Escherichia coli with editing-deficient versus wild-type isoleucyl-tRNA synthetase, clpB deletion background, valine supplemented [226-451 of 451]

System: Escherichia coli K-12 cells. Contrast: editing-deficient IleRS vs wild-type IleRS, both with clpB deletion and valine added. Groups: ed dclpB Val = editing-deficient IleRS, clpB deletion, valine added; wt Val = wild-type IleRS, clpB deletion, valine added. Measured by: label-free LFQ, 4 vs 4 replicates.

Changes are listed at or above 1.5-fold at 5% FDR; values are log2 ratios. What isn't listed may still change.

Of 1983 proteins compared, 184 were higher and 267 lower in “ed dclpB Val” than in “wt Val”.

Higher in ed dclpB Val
sodC (Superoxide dismutase [Cu-Zn]): +0.8, 4/4 agree; prlC (Oligopeptidase A): +0.8, 4/4 agree; htpX (Protease HtpX): +0.8, 4/4 agree; cdd (Cytidine deaminase): +0.8, 4/4 agree; yhhM (Uncharacterized protein YhhM): +0.8, 4/4 agree; relE (mRNA interferase toxin RelE): +0.8, 4/4 agree; ndh (Type II NADH:quinone oxidoreductase): +0.8, 4/4 agree; infC (Translation initiation factor IF-3): +0.8, 4/4 agree; patA (Putrescine aminotransferase): +0.8, 4/4 agree; yhhA (Uncharacterized protein YhhA): +0.8, 4/4 agree; yggX (Probable Fe(2+)-trafficking protein): +0.8, 4/4 agree; fadI (3-ketoacyl-CoA thiolase FadI): +0.8, 4/4 agree; sodB (Superoxide dismutase [Fe]): +0.8, 4/4 agree; loiP (Metalloprotease LoiP): +0.8, 4/4 agree; msrB (Peptide methionine sulfoxide reductase MsrB): +0.8, 4/4 agree; gmhB (D-glycero-beta-D-manno-heptose-1,7-bisphosphate 7-phosphatase): +0.8, 4/4 agree; idi (Isopentenyl-diphosphate Delta-isomerase): +0.8, 4/4 agree; dksA (RNA polymerase-binding transcription factor DksA): +0.7, 4/4 agree; nanE (Putative N-acetylmannosamine-6-phosphate 2-epimerase): +0.7, 4/4 agree.
mlaC (Intermembrane phospholipid transport system binding protein MlaC): +0.7, 4/4 agree; iscA (Iron-binding protein IscA): +0.7, 4/4 agree; hscB (Co-chaperone protein HscB): +0.7, 4/4 agree; ydhR (Putative monooxygenase YdhR): +0.7, 4/4 agree; yoaE (UPF0053 inner membrane protein YoaE): +0.7, 4/4 agree; eda (KHG/KDPG aldolase): +0.7, 4/4 agree; tsf (Elongation factor Ts): +0.7, 4/4 agree; mug (G/U mismatch-specific DNA glycosylase): +0.7, 4/4 agree; uxaC (Uronate isomerase): +0.7, 4/4 agree; yqjK (Uncharacterized protein YqjK): +0.7, 4/4 agree; ilvE (Branched-chain-amino-acid aminotransferase): +0.7, 4/4 agree; lpp (Major outer membrane lipoprotein Lpp): +0.7, 4/4 agree; purH (Bifunctional purine biosynthesis protein PurH): +0.7, 4/4 agree; hscA (Chaperone protein HscA): +0.7, 4/4 agree; nanM (N-acetylneuraminate epimerase): +0.7, 4/4 agree; purT (Formate-dependent phosphoribosylglycinamide formyltransferase): +0.7, 4/4 agree; gnd (6-phosphogluconate dehydrogenase, decarboxylating): +0.7, 4/4 agree; corC (Magnesium and cobalt efflux protein CorC): +0.7, 4/4 agree; rpiA (Ribose-5-phosphate isomerase A): +0.7, 4/4 agree.
ppiB (Peptidyl-prolyl cis-trans isomerase B): +0.7, 4/4 agree; moaE (Molybdopterin synthase catalytic subunit): +0.7, 4/4 agree; leuB (3-isopropylmalate dehydrogenase): +0.7, 4/4 agree; rpoD (RNA polymerase sigma factor RpoD): +0.7, 4/4 agree; infB (Translation initiation factor IF-2): +0.7, 4/4 agree; yodD (Uncharacterized protein YodD): +0.7, 4/4 agree; tcyJ (L-cystine-binding protein TcyJ): +0.7, 4/4 agree; moaB (Molybdenum cofactor biosynthesis protein B): +0.7, 4/4 agree; gcvT (Aminomethyltransferase): +0.7, 4/4 agree; alsB (D-allose-binding periplasmic protein): +0.7, 3/3 agree; hflC (Modulator of FtsH protease HflC): +0.7, 4/4 agree; yiaD (Probable lipoprotein YiaD): +0.7, 4/4 agree; cpxP (Periplasmic protein CpxP): +0.7, 4/4 agree; manX (PTS system mannose-specific EIIAB component): +0.7, 4/4 agree; fbaB (Fructose-bisphosphate aldolase class 1): +0.7, 4/4 agree; chaA (Sodium-potassium/proton antiporter ChaA): +0.7, 4/4 agree; ygdI (Uncharacterized lipoprotein YgdI): +0.7, 4/4 agree; acrA (Multidrug efflux pump subunit AcrA): +0.7, 4/4 agree; rimP (Ribosome maturation factor RimP): +0.7, 4/4 agree.
oxyR (DNA-binding transcriptional dual regulator OxyR): +0.7, 4/4 agree; galU (UTP--glucose-1-phosphate uridylyltransferase): +0.6, 4/4 agree; dsbA (Thiol:disulfide interchange protein DsbA): +0.6, 4/4 agree; yccX (Acylphosphatase): +0.6, 4/4 agree; yegD (Uncharacterized chaperone protein YegD): +0.6, 4/4 agree; pta (Phosphate acetyltransferase): +0.6, 4/4 agree; fdx (2Fe-2S ferredoxin): +0.6, 4/4 agree; dgcJ (Probable diguanylate cyclase DgcJ): +0.6, 4/4 agree; nfuA (Fe/S biogenesis protein NfuA): +0.6, 4/4 agree; elaA (Protein ElaA): +0.6, 4/4 agree; lipA (Lipoyl synthase): +0.6, 4/4 agree; yqhA (UPF0114 protein YqhA): +0.6, 4/4 agree; creA (Protein CreA): +0.6, 4/4 agree; edd (Phosphogluconate dehydratase): +0.6, 4/4 agree; lnt (Apolipoprotein N-acyltransferase): +0.6, 4/4 agree; asnB (Asparagine synthetase B [glutamine-hydrolyzing]): +0.6, 4/4 agree; hflK (Modulator of FtsH protease HflK): +0.6, 4/4 agree; yebF (Protein YebF): +0.6, 4/4 agree; proXp-y (Multifunctional Ser/Thr-tRNA deacylase ProXp-y): +0.6, 4/4 agree.
dcyD (D-cysteine desulfhydrase): +0.6, 4/4 agree; yajC (Sec translocon accessory complex subunit YajC): +0.6, 4/4 agree; matP (Macrodomain Ter protein): +0.6, 4/4 agree; glnH (Glutamine-binding periplasmic protein): +0.6, 4/4 agree; grxB (Glutaredoxin 2): +0.6, 4/4 agree; ychN (Protein YchN): +0.6, 4/4 agree; elaB (Protein ElaB): +0.6, 4/4 agree.

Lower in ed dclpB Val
ptrB (Protease 2): -1.0, 3/3 agree; yjhU (Uncharacterized transcriptional regulator YjhU): -1.0, 4/4 agree; cusC (Cation efflux system protein CusC): -1.0, 4/4 agree; ypdB (Transcriptional regulatory protein YpdB): -1.0, 4/4 agree; malQ (4-alpha-glucanotransferase): -1.0, 4/4 agree; cusB (Cation efflux system protein CusB): -1.0, 4/4 agree; dusB (tRNA-dihydrouridine synthase B): -1.0, 3/3 agree; sufB (Iron-sulfur cluster assembly protein SufB): -1.0, 4/4 agree; evgA (DNA-binding transcriptional activator EvgA): -1.0, 4/4 agree; yohF (Uncharacterized oxidoreductase YohF): -1.0, 4/4 agree; ampD (1,6-anhydro-N-acetylmuramyl-L-alanine amidase AmpD): -1.0, 3/3 agree; exoX (Exodeoxyribonuclease 10): -0.9, 4/4 agree; bisC (Biotin sulfoxide reductase): -0.9, 4/4 agree; sufD (Iron-sulfur cluster assembly protein SufD): -0.9, 4/4 agree; sufE (Cysteine desulfuration protein SufE): -0.9, 4/4 agree; mdoB (Phosphoglycerol transferase I): -0.9, 4/4 agree; dkgB (Methylglyoxal reductase DkgB): -0.9, 4/4 agree; gcd (Quinoprotein glucose dehydrogenase): -0.9, 4/4 agree; ilvH (Acetolactate synthase isozyme 3 small subunit): -0.9, 4/4 agree; eutC (Ethanolamine ammonia-lyase small subunit): -0.9, 4/4 agree; trkA (Trk system potassium uptake protein TrkA): -0.9, 4/4 agree.
dgt (Deoxyguanosinetriphosphate triphosphohydrolase): -0.9, 4/4 agree; yncE (Uncharacterized protein YncE): -0.9, 4/4 agree; waaU (Putative lipopolysaccharide heptosyltransferase 4): -0.9, 4/4 agree; eutB (Ethanolamine ammonia-lyase large subunit): -0.9, 4/4 agree; carB (Carbamoyl phosphate synthase large chain): -0.9, 4/4 agree; yfdH (Prophage bactoprenol glucosyl transferase homolog): -0.9, 4/4 agree; gsk (Guanosine-inosine kinase): -0.9, 4/4 agree; glnL (Sensory histidine kinase/phosphatase NtrB): -0.9, 4/4 agree; amiA (N-acetylmuramoyl-L-alanine amidase AmiA): -0.9, 4/4 agree; katE (Catalase HPII): -0.9, 4/4 agree; ugpQ (Glycerophosphodiester phosphodiesterase, cytoplasmic): -0.9, 4/4 agree; ycgB (Uncharacterized protein YcgB): -0.9, 4/4 agree; codB (Cytosine permease): -0.9, 4/4 agree; kch (Voltage-gated potassium channel Kch): -0.9, 4/4 agree; narP (Nitrate/nitrite response regulator protein NarP): -0.9, 4/4 agree; yajD (Putative HNH nuclease YajD): -0.9, 4/4 agree; clcA (H(+)/Cl(-) exchange transporter ClcA): -0.9, 3/3 agree; tatD (3'-5' ssDNA/RNA exonuclease TatD): -0.9, 2/2 agree; nrdF (Ribonucleoside-diphosphate reductase 2 subunit beta): -0.9, 4/4 agree; metAS (Homoserine O-succinyltransferase): -0.8, 4/4 agree; bfr (Bacterioferritin): -0.8, 4/4 agree.
cspB (Cold shock-like protein CspB): -0.8, 2/2 agree; fabR (HTH-type transcriptional repressor FabR): -0.8, 4/4 agree; nadB (L-aspartate oxidase): -0.8, 4/4 agree; amiC (N-acetylmuramoyl-L-alanine amidase AmiC): -0.8, 4/4 agree; dps (DNA protection during starvation protein): -0.8, 4/4 agree; sbmC (DNA gyrase inhibitor): -0.8, 4/4 agree; gcvR (Glycine cleavage system transcriptional repressor): -0.8, 4/4 agree; hexR (HTH-type transcriptional regulator HexR): -0.8, 4/4 agree; pepT (Peptidase T): -0.8, 4/4 agree; evgS (Sensor protein EvgS): -0.8, 4/4 agree; ydhS (Uncharacterized protein YdhS): -0.8, 4/4 agree; djlA (Co-chaperone protein DjlA): -0.8, 4/4 agree; wbbI (Beta-1,6-galactofuranosyltransferase WbbI): -0.8, 4/4 agree; yciH (Uncharacterized protein YciH): -0.8, 4/4 agree; surE (5'/3'-nucleotidase SurE): -0.8, 4/4 agree; pyrI (Aspartate carbamoyltransferase regulatory chain): -0.8, 4/4 agree; ybhP (Uncharacterized protein YbhP): -0.8, 4/4 agree; sucC (Succinate--CoA ligase [ADP-forming] subunit beta): -0.8, 4/4 agree; astC (Succinylornithine transaminase): -0.8, 4/4 agree; sucD (Succinate--CoA ligase [ADP-forming] subunit alpha): -0.8, 4/4 agree; epmA (Elongation factor P--(R)-beta-lysine ligase): -0.8, 4/4 agree.
queE (7-carboxy-7-deazaguanine synthase): -0.8, 4/4 agree; yhdP (Intermembrane phospholipid transporter YhdP): -0.8, 4/4 agree; trmD (tRNA (guanine-N(1)-)-methyltransferase): -0.8, 4/4 agree; waaS (Lipopolysaccharide core biosynthesis protein WaaS): -0.8, 4/4 agree; recJ (Single-stranded-DNA-specific exonuclease RecJ): -0.8, 4/4 agree; aas (Bifunctional protein Aas): -0.7, 4/4 agree; hsdR (Type I restriction enzyme EcoKI endonuclease subunit): -0.7, 4/4 agree; yafK (Putative L,D-transpeptidase YafK): -0.7, 4/4 agree; yeaG (Serine/threonine kinase YeaG): -0.7, 4/4 agree; tag (DNA-3-methyladenine glycosylase 1): -0.7, 3/3 agree; uvrY (Response regulator UvrY): -0.7, 4/4 agree; argT (Lysine/arginine/ornithine-binding periplasmic protein): -0.7, 4/4 agree; ugpB (sn-glycerol-3-phosphate-binding periplasmic protein UgpB): -0.7, 4/4 agree; carA (Carbamoyl phosphate synthase small chain): -0.7, 4/4 agree; ilvI (Acetolactate synthase isozyme 3 large subunit): -0.7, 4/4 agree; fepB (Ferric enterobactin-binding periplasmic protein FepB): -0.7, 4/4 agree; lysC (Lysine-sensitive aspartokinase 3): -0.7, 4/4 agree; ycbB (Probable L,D-transpeptidase YcbB): -0.7, 4/4 agree; guaC (GMP reductase): -0.7, 4/4 agree; cnu (OriC-binding nucleoid-associated protein): -0.7, 4/4 agree; rsmE (Ribosomal RNA small subunit methyltransferase E): -0.7, 4/4 agree.
cbpA (Curved DNA-binding protein): -0.7, 4/4 agree; cysE (Serine acetyltransferase): -0.7, 4/4 agree; pldB (Lysophospholipase L2): -0.7, 4/4 agree; glmS (Glutamine--fructose-6-phosphate aminotransferase [isomerizing]): -0.7, 4/4 agree; nanR (HTH-type transcriptional repressor NanR): -0.7, 4/4 agree; yhdE (dTTP/UTP pyrophosphatase): -0.7, 4/4 agree; folM (Dihydromonapterin reductase): -0.7, 4/4 agree; rfaH (Transcription antitermination protein RfaH): -0.7, 4/4 agree; trpE (Anthranilate synthase component 1): -0.7, 4/4 agree; yliI (Aldose sugar dehydrogenase YliI): -0.7, 4/4 agree; rpoN (RNA polymerase sigma-54 factor): -0.7, 4/4 agree; yheO (Uncharacterized protein YheO): -0.7, 4/4 agree; fre (NAD(P)H-flavin reductase): -0.7, 4/4 agree; trpGD (Bifunctional protein TrpGD): -0.7, 4/4 agree; guaB (Inosine-5'-monophosphate dehydrogenase): -0.7, 4/4 agree; fimC (Chaperone protein FimC): -0.7, 4/4 agree; thyA (Thymidylate synthase): -0.7, 4/4 agree; hemA (Glutamyl-tRNA reductase): -0.7, 4/4 agree; bioD2 (ATP-dependent dethiobiotin synthetase BioD 2): -0.7, 4/4 agree; kduD (2-dehydro-3-deoxy-D-gluconate 5-dehydrogenase): -0.7, 3/3 agree; wbbK (Putative glycosyltransferase WbbK): -0.7, 4/4 agree.
yafD (UPF0294 protein YafD): -0.7, 4/4 agree; plsC (1-acyl-sn-glycerol-3-phosphate acyltransferase): -0.7, 4/4 agree; bcsG (Cellulose biosynthesis protein BcsG): -0.7, 4/4 agree; ruvB (Holliday junction branch migration complex subunit RuvB): -0.7, 4/4 agree; malT (HTH-type transcriptional regulator MalT): -0.7, 4/4 agree; ispU (Ditrans,polycis-undecaprenyl-diphosphate synthase ((2E,6E)-farnesyl-diphosphate specific)): -0.7, 4/4 agree; acs (Acetyl-coenzyme A synthetase): -0.7, 4/4 agree; trpC (Tryptophan biosynthesis protein TrpCF): -0.7, 4/4 agree; sppA (Protease 4): -0.6, 4/4 agree; waaO (Lipopolysaccharide glucosyltransferase WaaO): -0.6, 4/4 agree; yejA (Uncharacterized protein YejA): -0.6, 4/4 agree; yjjX (Inosine/xanthosine triphosphatase): -0.6, 4/4 agree; trhO (tRNA uridine(34) hydroxylase): -0.6, 4/4 agree; dapB (4-hydroxy-tetrahydrodipicolinate reductase): -0.6, 4/4 agree; ppx (Exopolyphosphatase): -0.6, 4/4 agree; exbD (Biopolymer transport protein ExbD): -0.6, 4/4 agree; deoR (Deoxyribose operon repressor): -0.6, 4/4 agree; pyrB (Aspartate carbamoyltransferase catalytic subunit): -0.6, 4/4 agree; greB (Transcription elongation factor GreB): -0.6, 3/3 agree; waaB (Lipopolysaccharide 1,6-galactosyltransferase): -0.6, 2/2 agree; rng (Ribonuclease G): -0.6, 4/4 agree.
ycjY (Uncharacterized protein YcjY): -0.6, 2/2 agree; malY (Protein MalY): -0.6, 4/4 agree; argF (Ornithine carbamoyltransferase subunit F): -0.6, 3/3 agree; hypE (Carbamoyl dehydratase HypE): -0.6, 2/2 agree; nudL (Uncharacterized Nudix hydrolase NudL): -0.6, 3/3 agree; mgtA (Magnesium-transporting ATPase, P-type 1): -0.6, 4/4 agree; gntR (HTH-type transcriptional regulator GntR): -0.6, 4/4 agree; pqqU (Pyrroloquinoline quinone transporter): -0.6, 4/4 agree; gltB (Glutamate synthase [NADPH] large chain): -0.6, 4/4 agree; pyrC (Dihydroorotase): -0.6, 4/4 agree; rfbB (dTDP-glucose 4,6-dehydratase 1): -0.6, 4/4 agree; glgA (Glycogen synthase): -0.6, 4/4 agree; speC (Constitutive ornithine decarboxylase): -0.6, 4/4 agree; yjiA (Zinc chaperone YjiA): -0.6, 4/4 agree; rfbA (Glucose-1-phosphate thymidylyltransferase 1): -0.6, 4/4 agree; map (Methionine aminopeptidase): -0.6, 4/4 agree; ampH (D-alanyl-D-alanine-carboxypeptidase/endopeptidase AmpH): -0.6, 4/4 agree.